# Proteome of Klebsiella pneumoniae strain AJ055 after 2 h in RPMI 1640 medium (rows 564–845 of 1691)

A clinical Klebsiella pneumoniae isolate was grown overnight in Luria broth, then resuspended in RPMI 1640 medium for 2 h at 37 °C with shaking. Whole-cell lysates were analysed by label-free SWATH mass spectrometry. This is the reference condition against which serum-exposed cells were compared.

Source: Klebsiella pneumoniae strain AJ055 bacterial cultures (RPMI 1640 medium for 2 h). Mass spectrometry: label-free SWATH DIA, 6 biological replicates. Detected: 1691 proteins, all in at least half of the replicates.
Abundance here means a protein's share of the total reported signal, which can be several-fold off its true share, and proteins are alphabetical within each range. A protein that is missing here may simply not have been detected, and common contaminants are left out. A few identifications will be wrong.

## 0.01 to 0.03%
{"gene": "add", "description": "Adenosine deaminase"}
{"gene": "alr_1", "description": "alanine racemase"}
{"gene": "amn", "description": "AMP nucleosidase"}
{"gene": "arcB", "description": "aerobic respiration two-component sensor histidine kinase ArcB"}
{"gene": "argB", "description": "Acetylglutamate kinase"}
{"gene": "argH", "description": "Argininosuccinate lyase"}
{"gene": "argS", "description": "Arginine--tRNA ligase"}
{"gene": "argT", "description": "lysine/arginine/ornithine ABC transporter substrate-binding protein ArgT"}
{"gene": "aroA", "description": "3-phosphoshikimate 1-carboxyvinyltransferase"}
{"gene": "aroB", "description": "3-dehydroquinate synthase"}
{"gene": "aroK", "description": "shikimate kinase AroK"}
{"gene": "artP", "description": "arginine ABC transporter ATP-binding protein ArtP"}
{"gene": "asnB", "description": "asparagine synthase B"}
{"gene": "astA", "description": "arginine N-succinyltransferase"}
{"gene": "astE", "description": "succinylglutamate desuccinylase"}
{"gene": "baeR", "description": "two-component system response regulator BaeR"}
{"gene": "bamD", "description": "outer membrane protein assembly factor BamD"}
{"gene": "bepA", "description": "beta-barrel assembly-enhancing protease"}
{"gene": "bioD", "description": "ATP-dependent dethiobiotin synthetase BioD"}
{"gene": "birA", "description": "bifunctional biotin--[acetyl-CoA-carboxylase] ligase/biotin operon repressor BirA"}
{"gene": "cbpA", "description": "curved DNA-binding protein"}
{"gene": "cfa", "description": "cyclopropane fatty acyl phospholipid synthase"}
{"gene": "clsB", "description": "cardiolipin synthase ClsB"}
{"gene": "coaBC", "description": "bifunctional phosphopantothenoylcysteine decarboxylase/phosphopantothenate--cysteine ligase CoaBC"}
{"gene": "codA", "description": "cytosine deaminase"}
{"gene": "copA", "description": "Ag(+)-translocating P-type ATPase SilP"}
{"gene": "cpdB", "description": "2',3'-cyclic-nucleotide 2'-phosphodiesterase"}
{"gene": "cpsG_2", "description": "phosphomannomutase"}
{"gene": "cspE", "description": "cold shock-like protein CspE"}
{"gene": "csrA", "description": "Translational regulator CsrA"}
{"gene": "cutF", "description": "envelope stress response activation lipoprotein NlpE"}
{"gene": "cyoB", "description": "cytochrome o ubiquinol oxidase subunit I"}
{"gene": "cysS", "description": "Cysteine--tRNA ligase"}
{"gene": "damX", "description": "cell division protein DamX"}
{"gene": "dapB", "description": "4-hydroxy-tetrahydrodipicolinate reductase"}
{"gene": "dat", "description": "diaminobutyrate--2-oxoglutarate transaminase"}
{"gene": "dcd", "description": "dCTP deaminase"}
{"gene": "dcrB", "description": "DUF1795 domain-containing protein"}
{"gene": "ddlA", "description": "D-alanine--D-alanine ligase"}
{"gene": "deaD", "description": "DEAD/DEAH family ATP-dependent RNA helicase"}
{"gene": "deoC", "description": "Deoxyribose-phosphate aldolase"}
{"gene": "dgt", "description": "Deoxyguanosinetriphosphate triphosphohydrolase"}
{"gene": "dhaK", "description": "dihydroxyacetone kinase subunit DhaK"}
{"gene": "dksA", "description": "RNA polymerase-binding protein DksA"}
{"gene": "dmsA", "description": "dimethylsulfoxide reductase subunit A"}
{"gene": "dppD", "description": "dipeptide ABC transporter ATP-binding protein"}
{"gene": "dsbA", "description": "thiol:disulfide interchange protein DsbA"}
{"gene": "dxs", "description": "1-deoxy-D-xylulose-5-phosphate synthase"}
{"gene": "eda", "description": "bifunctional 4-hydroxy-2-oxoglutarate aldolase/2-dehydro-3-deoxy-phosphogluconate aldolase"}
{"gene": "elbB", "description": "isoprenoid biosynthesis glyoxalase ElbB"}
{"gene": "engB", "description": "Probable GTP-binding protein EngB"}
{"gene": "erpA", "description": "Iron-sulfur cluster insertion protein ErpA"}
{"gene": "fadE", "description": "acyl-CoA dehydrogenase"}
{"gene": "fdhE", "description": "Protein FdhE homolog"}
{"gene": "fklB", "description": "peptidylprolyl isomerase"}
{"gene": "folD", "description": "Bifunctional protein FolD"}
{"gene": "fre", "description": "NAD(P)H-flavin reductase"}
{"gene": "ftsA", "description": "cell division protein FtsA"}
{"gene": "fumA", "description": "fumarate hydratase"}
{"gene": "fusA_2", "description": "elongation factor G"}
{"gene": "galK", "description": "galactokinase"}
{"gene": "ghrA", "description": "Glyoxylate/hydroxypyruvate reductase A"}
{"gene": "gldA", "description": "glycerol dehydrogenase"}
{"gene": "glpX", "description": "class II fructose-bisphosphatase"}
{"gene": "gltD", "description": "glutamate synthase subunit beta"}
{"gene": "glyQ", "description": "Glycine--tRNA ligase alpha subunit"}
{"gene": "gor", "description": "glutathione-disulfide reductase"}
{"gene": "gpmI", "description": "2,3-bisphosphoglycerate-independent phosphoglycerate mutase"}
{"gene": "gshA", "description": "Glutamate--cysteine ligase"}
{"gene": "hcp", "description": "Hydroxylamine reductase"}
{"gene": "hcr", "description": "NADH oxidoreductase"}
{"gene": "hemC", "description": "Porphobilinogen deaminase"}
{"gene": "hpaD", "description": "3,4-dihydroxyphenylacetate 2,3-dioxygenase"}
{"gene": "hpt", "description": "hypoxanthine phosphoribosyltransferase"}
{"gene": "hrpA", "description": "ATP-dependent RNA helicase HrpA"}
{"gene": "hscA", "description": "Chaperone protein HscA"}
{"gene": "hslO", "description": "Hsp33 family molecular chaperone HslO"}
{"gene": "hslV", "description": "ATP-dependent protease subunit HslV"}
{"gene": "hutI", "description": "Imidazolonepropionase"}
{"gene": "iclR", "description": "glyoxylate bypass operon transcriptional repressor IclR"}
{"gene": "imp", "description": "LPS assembly protein LptD"}
{"gene": "infA", "description": "translation initiation factor IF-1"}
{"gene": "iolE", "description": "Inosose dehydratase"}
{"gene": "iolG", "description": "Inositol 2-dehydrogenase"}
{"gene": "iscS", "description": "Cysteine desulfurase IscS"}
{"gene": "kdgR", "description": "DNA-binding transcriptional regulator KdgR"}
{"gene": "kdsB", "description": "3-deoxy-manno-octulosonate cytidylyltransferase"}
{"gene": "kefA", "description": "mechanosensitive channel MscK"}
{"gene": "KPK_0070", "description": "NAD(P)-dependent alcohol dehydrogenase"}
{"gene": "KPK_0104", "description": "YicC family protein"}
{"gene": "KPK_0140", "description": "rhodanese-like domain-containing protein"}
{"gene": "KPK_0149", "description": "YibL family ribosome-associated protein"}
{"gene": "KPK_0156", "description": "glutathione S-transferase"}
{"gene": "KPK_0189", "description": "DUF3053 domain-containing protein"}
{"gene": "KPK_0236", "description": "SDR family oxidoreductase"}
{"gene": "KPK_0280", "description": "DUF2500 domain-containing protein"}
{"gene": "KPK_0305", "description": "DUF2756 family protein"}
{"gene": "KPK_0309", "description": "oxidoreductase"}
{"gene": "KPK_0339", "description": "RNA-binding transcriptional accessory protein"}
{"gene": "KPK_0586", "description": "DUF1090 domain-containing protein"}
{"gene": "KPK_0615", "description": "glycerone kinase"}
{"gene": "KPK_0671", "description": "glutathionylspermidine synthase family protein"}
{"gene": "KPK_0808", "description": "Divergent 4Fe-4S mono-cluster domain-containing protein"}
{"gene": "KPK_0840", "description": "aldo/keto reductase family oxidoreductase"}
{"gene": "KPK_0872", "description": "YgdI/YgdR family lipoprotein"}
{"gene": "KPK_1131", "description": "Uncharacterized protein"}
{"gene": "KPK_1214", "description": "protein lysine acetyltransferase"}
{"gene": "KPK_1277", "description": "tetratricopeptide repeat protein"}
{"gene": "KPK_1404", "description": "alanine transaminase"}
{"gene": "KPK_1412", "description": "phospholipid-binding lipoprotein MlaA"}
{"gene": "KPK_1456", "description": "glutathione transferase"}
{"gene": "KPK_1457", "description": "phosphodiesterase"}
{"gene": "KPK_1559", "description": "Elongation factor P-like protein"}
{"gene": "KPK_1632", "description": "Probable lipid kinase YegS-like"}
{"gene": "KPK_1672", "description": "NAD-dependent epimerase"}
{"gene": "KPK_1680", "description": "glycosyltransferase"}
{"gene": "KPK_1731", "description": "oxidoreductase"}
{"gene": "KPK_1739", "description": "sensor domain-containing diguanylate cyclase"}
{"gene": "KPK_1861", "description": "lipoprotein"}
{"gene": "KPK_1967", "description": "RidA family protein"}
{"gene": "KPK_2078", "description": "DUF1883 domain-containing protein"}
{"gene": "KPK_2150", "description": "MetQ/NlpA family lipoprotein"}
{"gene": "KPK_2162", "description": "FAD-binding oxidoreductase"}
{"gene": "KPK_2168", "description": "methionine synthase"}
{"gene": "KPK_2245", "description": "ABC transporter ATP-binding protein"}
{"gene": "KPK_2327", "description": "carbonic anhydrase"}
{"gene": "KPK_2328", "description": "NAD(P)-dependent alcohol dehydrogenase"}
{"gene": "KPK_2442", "description": "DUF406 domain-containing protein"}
{"gene": "KPK_2520", "description": "SDR family NAD(P)-dependent oxidoreductase"}
{"gene": "KPK_2529", "description": "ABC transporter substrate-binding protein"}
{"gene": "KPK_2613", "description": "NADH:flavin oxidoreductase/NADH oxidase"}
{"gene": "KPK_2618", "description": "iron-containing redox enzyme family protein"}
{"gene": "KPK_2871", "description": "UPF0482 protein KPK_2871"}
{"gene": "KPK_2885", "description": "carboxypeptidase M32"}
{"gene": "KPK_2903", "description": "N-acetylmuramic acid 6-phosphate etherase"}
{"gene": "KPK_3015", "description": "oxidoreductase"}
{"gene": "KPK_3021", "description": "YdbH family protein"}
{"gene": "KPK_3026", "description": "pyruvate:ferredoxin (flavodoxin) oxidoreductase"}
{"gene": "KPK_3168", "description": "DUF2498 family protein"}
{"gene": "KPK_3176", "description": "threonylcarbamoyl-AMP synthase"}
{"gene": "KPK_3200", "description": "hexitol phosphatase HxpB"}
{"gene": "KPK_3252", "description": "UPF0229 protein KPK_3252"}
{"gene": "KPK_3344", "description": "glutathione-dependent formaldehyde dehydrogenase"}
{"gene": "KPK_3346", "description": "cysteine hydrolase"}
{"gene": "KPK_3417", "description": "cupin domain-containing protein"}
{"gene": "KPK_3451", "description": "UPF0227 protein KPK_3451"}
{"gene": "KPK_3588", "description": "intermembrane transport protein PqiB"}
{"gene": "KPK_3593", "description": "MOSC domain-containing protein"}
{"gene": "KPK_3709", "description": "formate C-acetyltransferase/glycerol dehydratase family glycyl radical enzyme"}
{"gene": "KPK_3748", "description": "secretion protein HlyD"}
{"gene": "KPK_3753", "description": "endonuclease/exonuclease/phosphatase family protein"}
{"gene": "KPK_3785", "description": "efflux RND transporter periplasmic adaptor subunit"}
{"gene": "KPK_3786", "description": "efflux RND transporter permease subunit"}
{"gene": "KPK_3888", "description": "PhoH family protein"}
{"gene": "KPK_3898", "description": "zinc ribbon-containing protein"}
{"gene": "KPK_4022", "description": "Putative glutamate--cysteine ligase 2"}
{"gene": "KPK_4058", "description": "aldo/keto reductase"}
{"gene": "KPK_4097", "description": "GNAT family N-acetyltransferase"}
{"gene": "KPK_4104", "description": "citrate synthase"}
{"gene": "KPK_4106", "description": "ATP-NAD/AcoX kinase"}
{"gene": "KPK_4263", "description": "dTDP-glucose pyrophosphorylase"}
{"gene": "KPK_4320", "description": "DUF3251 domain-containing protein"}
{"gene": "KPK_4340", "description": "hydrolase"}
{"gene": "KPK_4831", "description": "2-hydroxyhepta-2,4-diene-1,7-dioate isomerase"}
{"gene": "KPK_4892", "description": "HlyD family efflux transporter periplasmic adaptor subunit"}
{"gene": "KPK_4991", "description": "3D-(3,5/4)-trihydroxycyclohexane-1,2-dione acylhydrolase (decyclizing)"}
{"gene": "KPK_5166", "description": "VOC family metalloprotein YjdN"}
{"gene": "KPK_5305", "description": "PTS sugar transporter subunit IIB"}
{"gene": "KPK_5347", "description": "dienelactone hydrolase family protein"}
{"gene": "KPK_B0082", "description": "Uncharacterized protein"}
{"gene": "leuA", "description": "2-isopropylmalate synthase"}
{"gene": "leuB", "description": "3-isopropylmalate dehydrogenase"}
{"gene": "leuD", "description": "3-isopropylmalate dehydratase small subunit"}
{"gene": "lolB", "description": "Outer-membrane lipoprotein LolB"}
{"gene": "lptA", "description": "lipopolysaccharide ABC transporter substrate-binding protein LptA"}
{"gene": "lptB", "description": "lipopolysaccharide ABC transporter ATP-binding protein"}
{"gene": "lptE", "description": "LPS assembly lipoprotein LptE"}
{"gene": "lysS", "description": "lysine--tRNA ligase"}
{"gene": "malM", "description": "maltose operon protein MalM"}
{"gene": "map_1", "description": "type I methionyl aminopeptidase"}
{"gene": "mdoD", "description": "Glucans biosynthesis protein D"}
{"gene": "mdoH", "description": "Glucans biosynthesis glucosyltransferase H"}
{"gene": "menB", "description": "1,4-dihydroxy-2-naphthoyl-CoA synthase"}
{"gene": "metB", "description": "cystathionine gamma-synthase"}
{"gene": "metH", "description": "methionine synthase"}
{"gene": "metL", "description": "bifunctional aspartate kinase/homoserine dehydrogenase II"}
{"gene": "mfd", "description": "transcription-repair coupling factor"}
{"gene": "miaB", "description": "tRNA-2-methylthio-N(6)-dimethylallyladenosine synthase"}
{"gene": "mmsA", "description": "CoA-acylating methylmalonate-semialdehyde dehydrogenase"}
{"gene": "moaB", "description": "molybdenum cofactor biosynthesis protein B"}
{"gene": "mpl", "description": "UDP-N-acetylmuramate:L-alanyl-gamma-D-glutamyl-meso-diaminopimelate ligase"}
{"gene": "mscS", "description": "small-conductance mechanosensitive channel MscS"}
{"gene": "msrP", "description": "protein-methionine-sulfoxide reductase catalytic subunit MsrP"}
{"gene": "murA", "description": "UDP-N-acetylglucosamine 1-carboxyvinyltransferase"}
{"gene": "murE", "description": "UDP-N-acetylmuramoyl-L-alanyl-D-glutamate--2,6-diaminopimelate ligase"}
{"gene": "murG", "description": "UDP-N-acetylglucosamine--N-acetylmuramyl-(pentapeptide) pyrophosphoryl-undecaprenol N-acetylglucosamine transferase"}
{"gene": "nagA", "description": "N-acetylglucosamine-6-phosphate deacetylase"}
{"gene": "narL", "description": "two-component system response regulator NarL"}
{"gene": "ndh", "description": "NAD(P)/FAD-dependent oxidoreductase"}
{"gene": "nfnB", "description": "oxygen-insensitive NAD(P)H nitroreductase"}
{"gene": "nfuA", "description": "Fe/S biogenesis protein NfuA"}
{"gene": "nirB", "description": "nitrite reductase large subunit"}
{"gene": "nnrE", "description": "bifunctional ADP-dependent NAD(P)H-hydrate dehydratase/NAD(P)H-hydrate epimerase"}
{"gene": "nqrA", "description": "Na(+)-translocating NADH-quinone reductase subunit A"}
{"gene": "nrdA", "description": "ribonucleoside-diphosphate reductase subunit alpha"}
{"gene": "nrdB", "description": "ribonucleotide-diphosphate reductase subunit beta"}
{"gene": "nrdR", "description": "Transcriptional repressor NrdR"}
{"gene": "nuoA", "description": "NADH-quinone oxidoreductase subunit NuoA"}
{"gene": "nuoE", "description": "NADH-quinone oxidoreductase subunit NuoE"}
{"gene": "nuoI", "description": "NADH-quinone oxidoreductase subunit NuoI"}
{"gene": "nusB", "description": "Transcription antitermination protein NusB"}
{"gene": "ompW", "description": "outer membrane protein OmpW"}
{"gene": "oppD", "description": "ABC transporter ATP-binding protein"}
{"gene": "oppF", "description": "ABC transporter ATP-binding protein"}
{"gene": "paaA", "description": "1,2-phenylacetyl-CoA epoxidase subunit A"}
{"gene": "paaB", "description": "1,2-phenylacetyl-CoA epoxidase subunit B"}
{"gene": "paaC", "description": "phenylacetate-CoA oxygenase subunit PaaI"}
{"gene": "paaG", "description": "2-(1,2-epoxy-1,2-dihydrophenyl)acetyl-CoA isomerase"}
{"gene": "panB", "description": "3-methyl-2-oxobutanoate hydroxymethyltransferase"}
{"gene": "panC", "description": "Pantothenate synthetase"}
{"gene": "parC", "description": "DNA topoisomerase IV subunit A"}
{"gene": "pdxB", "description": "Erythronate-4-phosphate dehydrogenase"}
{"gene": "pepP", "description": "Xaa-Pro aminopeptidase"}
{"gene": "pflA", "description": "pyruvate formate lyase 1-activating protein"}
{"gene": "plsB", "description": "Glycerol-3-phosphate acyltransferase"}
{"gene": "pntA", "description": "Re/Si-specific NAD(P)(+) transhydrogenase subunit alpha"}
{"gene": "potD", "description": "spermidine/putrescine ABC transporter substrate-binding protein PotD"}
{"gene": "potF", "description": "spermidine/putrescine ABC transporter substrate-binding protein PotF"}
{"gene": "ppnP", "description": "Pyrimidine/purine nucleoside phosphorylase"}
{"gene": "prc", "description": "carboxy terminal-processing peptidase"}
{"gene": "psd", "description": "Phosphatidylserine decarboxylase proenzyme"}
{"gene": "pth", "description": "Peptidyl-tRNA hydrolase"}
{"gene": "ptrA", "description": "pitrilysin"}
{"gene": "purE", "description": "5-(carboxyamino)imidazole ribonucleotide mutase"}
{"gene": "purT", "description": "Formate-dependent phosphoribosylglycinamide formyltransferase"}
{"gene": "purU", "description": "formyltetrahydrofolate deformylase"}
{"gene": "pyrB", "description": "Aspartate carbamoyltransferase catalytic subunit"}
{"gene": "pyrC", "description": "Dihydroorotase"}
{"gene": "pyrI", "description": "aspartate carbamoyltransferase regulatory subunit"}
{"gene": "rapA", "description": "RNA polymerase-associated protein RapA"}
{"gene": "rbfA", "description": "Ribosome-binding factor A"}
{"gene": "rcsB", "description": "transcriptional regulator RcsB"}
{"gene": "rfaF", "description": "ADP-heptose--LPS heptosyltransferase RfaF"}
{"gene": "rlpA", "description": "endolytic peptidoglycan transglycosylase RlpA"}
{"gene": "rluD", "description": "23S rRNA pseudouridine(1911/1915/1917) synthase RluD"}
{"gene": "rnb", "description": "Exoribonuclease 2"}
{"gene": "rnk", "description": "nucleoside diphosphate kinase regulator"}
{"gene": "rph", "description": "Ribonuclease PH"}
{"gene": "rsd", "description": "Rsd/AlgQ family anti-sigma factor"}
{"gene": "rseB", "description": "sigma-E factor regulatory protein RseB"}
{"gene": "rsmC", "description": "Ribosomal RNA small subunit methyltransferase C"}
{"gene": "sdaA", "description": "L-serine ammonia-lyase"}
{"gene": "solA", "description": "N-methyl-L-tryptophan oxidase"}
{"gene": "sopA", "description": "plasmid-partitioning protein SopA"}
{"gene": "sopB", "description": "ParB/RepB/Spo0J family plasmid partition protein"}
{"gene": "sspB", "description": "ClpXP protease specificity-enhancing factor"}
{"gene": "stpA", "description": "DNA-binding protein StpA"}
{"gene": "sufB", "description": "Fe-S cluster assembly protein SufB"}
{"gene": "sufD", "description": "Fe-S cluster assembly protein SufD"}
{"gene": "suhB", "description": "inositol-1-monophosphatase"}
{"gene": "tatA", "description": "Sec-independent protein translocase subunit TatA"}
{"gene": "tehB", "description": "tellurite resistance methyltransferase TehB"}
{"gene": "tesB", "description": "acyl-CoA thioesterase II"}
{"gene": "thiB", "description": "thiamine ABC transporter substrate binding subunit"}
{"gene": "thiE", "description": "thiamine phosphate synthase"}
{"gene": "thiL", "description": "thiamine-phosphate kinase"}
{"gene": "thrB", "description": "Homoserine kinase"}
{"gene": "tldD", "description": "metalloprotease TldD"}
{"gene": "trpB", "description": "Tryptophan synthase beta chain"}
{"gene": "trpC", "description": "bifunctional indole-3-glycerol-phosphate synthase TrpC/phosphoribosylanthranilate isomerase TrpF"}
{"gene": "tyrB", "description": "aromatic amino acid transaminase"}
{"gene": "tyrR", "description": "transcriptional regulator TyrR"}
{"gene": "ubiE", "description": "Ubiquinone/menaquinone biosynthesis C-methyltransferase UbiE"}
{"gene": "ushA", "description": "bifunctional UDP-sugar hydrolase/5'-nucleotidase"}
{"gene": "ydhF", "description": "aldo/keto reductase family oxidoreductase"}
{"gene": "yfbT", "description": "sugar phosphatase"}
{"gene": "yfiA", "description": "ribosome hibernation promoting factor"}
{"gene": "yhiR", "description": "23S rRNA (adenine(2030)-N(6))-methyltransferase RlmJ"}
{"gene": "yidC", "description": "Membrane protein insertase YidC"}
{"gene": "yqhD", "description": "alcohol dehydrogenase"}
{"gene": "ytfE", "description": "Iron-sulfur cluster repair protein YtfE"}
{"gene": "zapA", "description": "Cell division protein ZapA"}